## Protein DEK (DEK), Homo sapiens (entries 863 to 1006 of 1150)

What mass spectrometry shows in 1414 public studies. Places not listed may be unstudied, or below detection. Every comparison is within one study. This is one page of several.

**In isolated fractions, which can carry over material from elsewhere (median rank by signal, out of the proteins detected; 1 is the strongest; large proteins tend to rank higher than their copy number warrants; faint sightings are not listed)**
• cancer-associated fibroblasts, culture medium | rank 950 of 4100 (1 study)
• HBEC34-KT cells, culture medium | rank 1100 of 5000 (1 study)
• rhabdomyosarcoma cells, membranes | rank 1100 of 4500 (1 study)
• LAPC-4 cells, extracellular vesicles | rank 1200 of 5600 (1 study)
• iPSC-derived cardiac fibroblast matrix, decellularized extracellular matrix | rank 1200 of 5700 (1 study)
• MDA-MB-231 cells, cytosol | rank 1100 of 4200 (1 study)
• iPSC-derived astrocytes, culture medium | rank 940 of 3100 (1 study)
• PC-3 cells, extracellular vesicles | rank 1000 of 3600 (1 study)
• neuroblastoma xenograft, plasma membrane | rank 1200 of 4500 (1 study)
• cerebral cortex, microvessels | rank 1600 of 6100 (1 study)
• NGP cells, plasma membrane | rank 1500 of 5500 (1 study)
• A549 cells, late endosomes (Homo sapiens with Influenza A virus) | rank 2200 of 7200 (1 study)

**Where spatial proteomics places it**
• chromatin | U2OS cells, THP-1 cells, CFBE41o- cells, A549 cells
• nucleus | NCI-H1568 cells, NCI-H1975 cells, NCI-H2009 cells, NCI-H727 cells, liver, HEK293 cells, HCT116 cells
• nucleosol | HCC827 cells, MCF7 cells, NCI-H322 cells

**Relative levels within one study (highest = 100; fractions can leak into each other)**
• neural progenitor cells 100, induced pluripotent stem cells 47, cortical neurons 27
• Kupffer cells 100, liver sinusoidal endothelial cells 40, hepatocytes 24, hepatic stellate cells 18
• embryoid bodies 100, embryonic stem cells 83, foreskin fibroblasts 48
• embryonic stem cells 100, embryoid bodies 96, foreskin fibroblasts 53
• Caki-1 cells 100, Caki-2 cells 63, ACHN cells 59, ECRF24 cells 59, down to A-498 cells 42
• RPMI-7951 cells 100, SH-4 cells 81, A375 cells 71, SK-MEL-1 cells 67, down to SK-MEL-3 cells 41
• KYSE-270 cells 100, COR-L24 cells 89, TT cells 58, SU.86.86 cells 39
• embryonic stem cells 100, 2102Ep cells 55, foreskin fibroblasts 48
• HFE cells 100, MKN cells 48, NUGC cells 47
• induced pluripotent stem cells 100, HUVEC 18, iPSC-derived endothelial cells 15
• fractions of trophectoderm stem cells: whole 100
• stromal vascular fraction 100, white adipose tissue 28, adipocytes 17
• HEK293T cells 100, RPE1 cells 78, HCT116 cells 56, U2OS cells 55
• PH5CH hepatocytes 100, Hep3B cells 75, HLE cells 74, HLF cells 74, down to SNU-182 cells 35
• SW1990 cells 100, Panc 10.05 cells 98, AsPC-1 cells 75, HPAC cells 47, down to PANC-1 cells 33
• PH5CH-LTm cells 100, PH5CM-LTb1 cells 90, PH5CH cells 89, Hep3B cells 67, down to SNU-182 cells 31
• GIN8 cells 100, GIN31 cells 81, GIN28 cells 67, astrocytes 38
• fractions of neural stem cells: nucleus 100, whole 18, cytosol 5
• fractions of HEK293T cells: microsomes 100, whole 81, REEP5-positive ER membrane vesicles 54
• fractions of MDA-MB-231 cells: small extracellular vesicles 100, blebbisomes 17, large extracellular vesicles 14, motile vesicles 9

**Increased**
• ITM2B knockdown vs control, in migrasomes purified from human 786-O renal carcinoma cells: 1.6× (n=3)
• SARS-CoV-2 infection vs mock, in primary human brain astrocytes cultured from healthy cortical tissue: 1.4× (n=3)
• HIV-1 and SARS-CoV-2 co-infection vs mock, in primary human brain astrocytes cultured from healthy cortical tissue: 1.5× (n=3)
• 24 h after induction vs uninduced, both DMSO vehicle, in chromatin fraction of human BLaER1 cells: 1.6× (n=3)
• CHIR99021 vs untreated, in concentrated conditioned medium of human bone marrow-derived multipotent stromal cells cultured in serum-free medium: 2× (n=4)
• CHIR99021 plus IFN-gamma vs untreated, in concentrated conditioned medium of human bone marrow-derived multipotent stromal cells cultured in serum-free medium: 2.1× (n=4)
• 3D culture vs 2D culture, in human C3A hepatocellular carcinoma cells: 1.8× (n=3)
• colorectal cancer tumor vs adjacent normal tissue, in colon tissue from colorectal cancer patients: 2.1× (n=45)
• Q-VD-OPh vs DMSO vehicle, in normal human epidermal keratinocytes cultured from neonatal foreskin: 5.2× (n=3)
• eosinophilic esophagitis vs healthy control, in esophageal epithelial biopsies from adults: 2× (n=10)
• neoplastic parenchyma vs histologically healthy acinar parenchyma, in microdissected parenchymal regions of pancreas from pancreatic ductal adenocarcinoma patients: 1.9× (n=9)
• invasive carcinoma vs FOXJ1-negative epithelium, in laser-microdissected epithelial cells from human fallopian tube lesions and high-grade serous carcinoma: 1.6× (n=6)
• CSC-enriched spheroids in serum-free 3D culture vs adherent parental cells in serum-containing medium, in human HCT116 colorectal cancer cells: 2.2× (n=3)
• heat shock vs control, in crude chromatin fraction of human HEK293 cells: 2.2× (n=3)
• heat shock followed by recovery vs control, in crude chromatin fraction of human HEK293 cells: 1.9× (n=3)
• chronic heat stress 39 °C for 1 day vs 37 °C, wild type, in human HEK293T cells: 1.6× (n=3)
• poliovirus (4 h) vs mock, in polysomes isolated from human Huh7 cells: 5× (n=3)
• 5 uM alpha-amanitin (24 h) vs DMSO control, in secretome (conditioned medium) of human Huh-7 cells: 1.5× (n=2)
• day 7 vs day 0 of differentiation, in human imBMEP-A immortalized bone marrow erythroid progenitor cells: 1.8× (n=8)
• iPSC 201B7 vs parental dermal fibroblasts, in human induced pluripotent stem cells 201B7 vs human dermal fibroblasts HDF1388 in culture: 1.8× (n=3)
• aneurysm tissue without thrombus vs control aorta, in infrarenal abdominal aorta tissue from human adults: 3.6× (n=5)
• JC polyomavirus infection (day 14) vs mock infection, in small extracellular vesicles from the supernatant of human iPSC-derived astrocytes: 3.8× (n=4)
• JC polyomavirus infection (day 21) vs mock infection, in small extracellular vesicles from the supernatant of human iPSC-derived astrocytes: quantified only in JCPyV D21 (n=4)
• hepatocellular carcinoma tumor vs adjacent non-tumor tissue, in liver tissue from patients with hepatocellular carcinoma: 2× (n=124)
• lymphocyte-rich hepatocellular carcinoma vs adjacent normal tissue, in formalin-fixed paraffin-embedded liver tissue from patients with hepatocellular carcinoma: 1.7× (n=13)
• large cell neuroendocrine carcinoma vs adenocarcinoma, in early-stage non-small cell lung cancer tumours: 1.5× (n=10)
• co-culture with neural progenitor cells vs spheroids alone, in human MCF-7 breast cancer cells FACS-sorted from 3D spheroids: 1.5× (n=4)
• Melbourne Medium vs conventional DMEM, both in 2D culture, in human MDA-MB-231 breast cancer cells: 1.5× (n=4)
• PMA (96 h) vs untreated, in human MO3.13 oligodendroglial cell line: 3.6× (n=3)
• wild-type COX4I1 cDNA vs empty vector, in mitochondria isolated from COX4I1-knockout human MOLM-13 leukemia cells: 1.4× (n=3)
• neural progenitor cells vs pluripotent stem cells, in neural progenitor cells differentiated from human induced pluripotent stem cells vs human induced pluripotent stem cells: 2× (n=6)
• pancreatoblastoma vs normal, in formalin-fixed paraffin-embedded pancreas tissue from people: 2× (n=9)
• 48 h after enzymatic dissociation vs undissociated monolayer, in human induced pluripotent stem cell-derived retinal pigment epithelium monolayers: 1.5× (n=3)
• 10 µM TBBPA vs DMSO (8 days), in in vitro differentiated human SGBS adipocytes: 1.5× (n=4)
• SW620 vs SW480 cells, in human SW620 colorectal adenocarcinoma cells vs human SW480 colorectal adenocarcinoma cells: 1.3× (n=3)
• semantic dementia vs non-demented controls, in laser-microdissected grey matter of temporal cortex from human post-mortem brain: 1.6× (n=22)
• TNF plus cycloheximide (24 h) vs before treatment, in culture supernatant of human THP-1 cells: 2.8× (n=4)

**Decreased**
• 6 Gy irradiation (48 h) vs untreated, in PBRM1 knockout cells, in human 1BR3-hTERT immortalized fibroblasts: 1.6× (n=2)
• 22Rv1 prostate cancer cells vs benign RWPE-1 cells, both in MEM, in human 22Rv1 prostate cancer cells vs human RWPE-1 benign prostate epithelial cells: 1.6× (n=3)
• bleomycin (60 ug/mL, 72 h) vs DMSO control, in human A549 lung adenocarcinoma cells: 2.1× (n=5)
• osteogenic induction for 14 days vs growth medium (day 0), mock control cells, in human ASC/TERT1 adipose-derived mesenchymal stem cells carrying an empty vector: 1.9× (n=3)
• EBV infection (2 days) vs uninfected, in primary B cells isolated from human peripheral blood and cultured: 1.5× (n=3)
• EBV infection (4 days) vs uninfected, in primary B cells isolated from human peripheral blood and cultured: 1.7× (n=3)
• EBV infection (7 days) vs uninfected, in primary B cells isolated from human peripheral blood and cultured: 1.7× (n=3)
• EBV infection (14 days) vs uninfected, in primary B cells isolated from human peripheral blood and cultured: 1.8× (n=3)
• EBV infection (28 days) vs uninfected, in primary B cells isolated from human peripheral blood and cultured: 1.9× (n=3)
• day 70 vs day 0 of differentiation, in human cerebral organoids derived from stem cells: 1.4× (n=4)
• day 120 vs day 0 of differentiation, in human cerebral organoids derived from stem cells: 1.5× (n=4)
• 96 h after BCR stimulation vs before stimulation, in primary chronic lymphocytic leukemia B cells from peripheral blood of patients, cultured ex vivo: 1.7× (n=6)
• neurons vs neural progenitor cells, in cortical neurons differentiated from human induced pluripotent stem cells vs neural progenitor cells differentiated from human induced pluripotent stem cells: 3.9× (n=6)
• cortical organoids (IDMA medium) vs undifferentiated iPSCs, in 10-week cortical organoids differentiated from human induced pluripotent stem cells vs human induced pluripotent stem cells (UCLiOO017-A-1 line): 1.5× (n=3)
• cortical organoids (BrainPhys medium) vs undifferentiated iPSCs, in 10-week cortical organoids differentiated from human induced pluripotent stem cells vs human induced pluripotent stem cells (UCLiOO017-A-1 line): 5.1× (n=3)
• Plasmax vs EMEM culture medium, in human CRL-1620 brain cancer cells: 1.8× (n=3)
• 14 days of differentiation (PBS) vs undifferentiated, in human neural stem cells differentiated in culture for 14 days vs human neural stem cells in culture: 1.5× (n=3)
• 60 days of differentiation vs undifferentiated stem cells, in human neocortex-derived neuroepithelial stem cell cultures: 2.4× (n=3)
• 90 days of differentiation vs undifferentiated stem cells, in human neocortex-derived neuroepithelial stem cell cultures: 2.6× (n=3)
• 120 days of differentiation vs undifferentiated stem cells, in human neocortex-derived neuroepithelial stem cell cultures: 1.9× (n=2)
• rosiglitazone vs solvent control, in adipocytes differentiated in culture from stromal vascular fraction cells of human subcutaneous adipose tissue: 2× (n=7)
• 5 µM FRB44 vs untreated, in patient-derived GNS166 glioma stem cells cultured as adherent neural stem cell cultures: 1.6× (n=4)
• 5 µM FRB56 vs untreated, in patient-derived GNS166 glioma stem cells cultured as adherent neural stem cell cultures: 1.5× (n=4)
• Httex1 72Q vs Httex1 16Q, in urea-soluble insoluble fraction of human HEK293 cells transfected with huntingtin exon 1 constructs: 1.9× (n=3)
• Httex1 72Q-GFP vs GFP alone, in urea-soluble insoluble fraction of human HEK293 cells transfected with huntingtin exon 1 constructs: 1.7× (n=3)
• POMGNT1 knockout vs wild type, in human HEK293T cells: 1.6× (n=5)
• LYSET knockout vs wild type, in lysosomes purified from human HEK293T cells: 2.6× (n=3)
• day 12 of hepatogenic differentiation vs day 0 undifferentiated, in human induced pluripotent stem cells undergoing hepatogenic differentiation: 3.6× (n=4)
• day 12 of HC3X differentiation vs day 0 undifferentiated, in human induced pluripotent stem cells undergoing hepatogenic differentiation: 4.6× (n=4)
• day 20 of HC3X differentiation vs day 0 undifferentiated, in human induced pluripotent stem cells undergoing hepatogenic differentiation: 4.1× (n=4)
• simvastatin (25 µM, 48 h) vs vehicle control, in human HepG2 cells: quantified only in control (n=3, technical repeats)
• CD44 siRNA knockdown vs control, in human Hs578T breast cancer cells: 1.4× (n=3)
• ionizing radiation-induced senescence vs proliferating cells, in human hTERT RPE-1 retinal pigment epithelial cells: 4.5× (n=4)
• replicative senescent vs proliferative, both ATP-supplemented, in NP-40-soluble fraction of human IMR90 lung fibroblasts: 1.8× (n=4)
• Inflachromene (5 days) vs untreated, in proliferative early-passage human IMR90 lung fibroblasts: 2.3× (n=3)
• serum starvation (0.01% FBS, 1 day) vs complete medium, in proliferative early-passage human IMR90 lung fibroblasts: 1.6× (n=3)
• induced hepatocytes vs iPSCs, both control, in induced hepatocytes differentiated from human iPSCs in culture vs human induced pluripotent stem cells: 1.5× (n=5)
• differentiation time point 10 vs time point 1, in human iPSC-derived NGN2-induced glutamatergic neurons: 2.5× (n=2)
• day 1 vs day 0 of neuronal differentiation, in H9 human embryonic stem cells differentiating into induced neurons by NGN2 induction: 2.6× (n=2)
• day 2 vs day 0 of neuronal differentiation, in H9 human embryonic stem cells differentiating into induced neurons by NGN2 induction: 3.2× (n=2)
• day 4 vs day 0 of neuronal differentiation, in H9 human embryonic stem cells differentiating into induced neurons by NGN2 induction: 2.9× (n=2)
• day 6 vs day 0 of neuronal differentiation, in H9 human embryonic stem cells differentiating into induced neurons by NGN2 induction: 1.9× (n=2); this study has 3 more such comparisons
• 9 days of differentiation vs undifferentiated iPSCs, in human iPSC-derived NGN2-induced glial-free excitatory neurons (igNeurons) differentiated from iPSCs: 3.6× (n=3)
• day 40 neurons vs undifferentiated iPSCs, in human iPSC-derived NGN2-induced glial-free excitatory neurons (igNeurons) differentiated from iPSCs: 12× (n=3)
• day 7 of neuronal induction vs undifferentiated iPSCs, in human iPSC-derived cells carrying doxycycline-inducible NGN2, cultured feeder-free: 1.9× (n=3)
• day 14 of neuronal induction vs undifferentiated iPSCs, in human iPSC-derived cells carrying doxycycline-inducible NGN2, cultured feeder-free: 1.8× (n=3)
• pro-fibrotic conditions (no bFGF, higher seeding density) vs control (bFGF), in decellularized extracellular matrix deposited by iPSC-derived cardiac fibroblasts: 2.2× (n=3)
• iPSC-derived endothelial cells (day 21) vs undifferentiated iPSCs, in human iPSC-derived endothelial cells vs human induced pluripotent stem cells: 6.3× (n=3)
• day 17 of differentiation vs day 0, in human induced pluripotent stem cells differentiated into keratinocytes in culture: 1.6× (n=5)
• day 10 of neuronal differentiation vs undifferentiated iPSCs, in human KOLF2.1J iPSCs differentiated into neurons in culture: 1.7× (n=5)
• day 14 of neuronal differentiation vs undifferentiated iPSCs, in human KOLF2.1J iPSCs differentiated into neurons in culture: 2× (n=5)
• day 21 of neuronal differentiation vs undifferentiated iPSCs, in human KOLF2.1J iPSCs differentiated into neurons in culture: 2.3× (n=5)
• day 28 of neuronal differentiation vs undifferentiated iPSCs, in human KOLF2.1J iPSCs differentiated into neurons in culture: 1.7× (n=5)
• day 5 vs day 0 of doxycycline-induced NGN3 differentiation, in human NGN3-inducible iPSC-derived neurons (NGN3m line) differentiated in culture: 1.7× (n=3)
• day 5 vs day 3 of doxycycline-induced NGN3 differentiation, in human NGN3-inducible iPSC-derived neurons (NGN3m line) differentiated in culture: 2× (n=3)
• day 4 of differentiation vs day 0 iPSCs, in human Ff-I01 iPSCs differentiated into hepatocyte-like cells in 2D culture: 1.3× (n=2)
• day 7 of differentiation vs day 0 iPSCs, in human Ff-I01 iPSCs differentiated into hepatocyte-like cells in 2D culture: 1.3× (n=3)
• day 9 of differentiation vs day 0 iPSCs, in human Ff-I01 iPSCs differentiated into hepatocyte-like cells in 2D culture: 1.7× (n=3)
• day 11 of differentiation vs day 0 iPSCs, in human Ff-I01 iPSCs differentiated into hepatocyte-like cells in 2D culture: 1.9× (n=3); this study has 3 more such comparisons
• apical-out suspension culture vs Matrigel culture, both in differentiation medium for 6 days, in human jejunal enteroids derived from adult stem cells: 2.4× (n=4)
• heat shock (0 h recovery) vs mock shock, in NP-40-soluble proteins of human K562 cells: 1.3× (n=3)
• ATP6V1E1 knockdown vs non-targeting control, in lysosomes isolated by Lyso-IP from human K562 CRISPRi cells (total lysosomal extract): 2.4× (n=3)
• TGF-β1 (48 h) vs untreated, in culture medium of human kidney PDGFRβ+ mesenchymal cells: 1.3× (n=3)
• differentiation day 3 (72 h) vs proliferating myoblasts (day -1), in immortalized human KM155C25 skeletal muscle satellite cells: 1.4× (n=3)
• differentiation day 4 (96 h) vs proliferating myoblasts (day -1), in immortalized human KM155C25 skeletal muscle satellite cells: 1.4× (n=3)
• LNCaP prostate cancer cells vs benign RWPE-1 cells, both in MEM, in human LNCaP prostate cancer cells vs human RWPE-1 benign prostate epithelial cells: 2.4× (n=3)
• 10 nM R1881 vs ethanol vehicle, in human LNCaP cells grown in charcoal-stripped serum medium: 2× (n=3)
• fibrotic honeycomb airways vs non-fibrotic control airways, in airway cells laser-microdissected from human lung tissue sections: 1.5× (n=6)
• M1 macrophages vs monocytes, in monocyte-derived myeloid cells from healthy human blood donors vs monocytes from healthy human blood donors: 1.9× (n=3)
• M2 macrophages vs monocytes, in monocyte-derived myeloid cells from healthy human blood donors vs monocytes from healthy human blood donors: 2.9× (n=3)
• TGF-β1 (10 days) vs untreated, in human MCF10A cells: 1.4× (n=2)
• palbociclib (7 days) vs DMSO, in serum-containing medium, in human MDA-MB-231 breast cancer cells: 2.7× (n=2)